== CELE_K07C5.3 PARP-type domain-containing protein in Caenorhabditis elegans [Q21275] ==

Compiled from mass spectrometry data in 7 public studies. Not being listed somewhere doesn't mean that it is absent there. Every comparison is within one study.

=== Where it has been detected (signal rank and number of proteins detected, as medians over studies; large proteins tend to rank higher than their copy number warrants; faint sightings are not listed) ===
- gonad [no. 1500 of 2700 (1 study)]
- whole animal [no. 3000 of 5500 (2 studies, 2700 to 3200)]
- young adult [no. 3100 of 5200 (2 studies, 3000 to 3200)]
- whole body [no. 3400 of 5200 (2 studies)]

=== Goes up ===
- whole Caenorhabditis elegans worms | ufd-3 mutant vs wild type | 1.8× (n=3)